== BT_0623 UDP-glucose 4-epimerase (EC 5.1.3.2) in Bacteroides thetaiotaomicron [Q8AA42] ==

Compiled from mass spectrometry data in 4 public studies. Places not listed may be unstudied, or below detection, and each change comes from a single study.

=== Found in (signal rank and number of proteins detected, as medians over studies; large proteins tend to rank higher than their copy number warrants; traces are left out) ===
- cultured cells (Bacteroides thetaiotaomicron with Agathobacter rectalis)  rank 230 of 2000 (1 study)
- cultured cells  rank 240 of 1900 (4 studies, 180 to 270)

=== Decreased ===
- BT1221 (G6PDH) deletion vs wild type [whole cells of Bacteroides thetaiotaomicron VPI-5482]: 2-fold (n=6)